== PPCS, Phosphopantothenate--cysteine ligase, Bos taurus ==

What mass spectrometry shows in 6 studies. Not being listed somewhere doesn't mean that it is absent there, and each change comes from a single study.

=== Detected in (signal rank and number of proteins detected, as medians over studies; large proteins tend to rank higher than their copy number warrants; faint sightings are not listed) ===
• submandibular gland  #480 of 3100 (1 study)
• kidney  #1200 of 5200 (1 study)
• arcuate nucleus  #1200 of 4300 (1 study)
• granulosa cells  #1400 of 4100 (1 study)
• rumen epithelium  #1400 of 3000 (1 study)
• anterior pituitary  #2200 of 3800 (1 study)